== Chlamydomonas reinhardtii Peptidyl-prolyl cis-trans isomerase, cyclophilin-type (CYN38) ==

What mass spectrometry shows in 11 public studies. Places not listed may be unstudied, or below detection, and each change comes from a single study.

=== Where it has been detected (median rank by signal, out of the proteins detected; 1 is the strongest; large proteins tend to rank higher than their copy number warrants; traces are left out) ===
cultured cells — #190 of 1900 (9 studies, middle half 67 to 220)

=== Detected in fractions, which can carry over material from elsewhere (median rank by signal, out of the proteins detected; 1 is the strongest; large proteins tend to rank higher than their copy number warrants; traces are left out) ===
chloroplasts, low-density membrane — #52 of 210 (1 study)
cultured cells, extracellular vesicles — #350 of 1400 (1 study)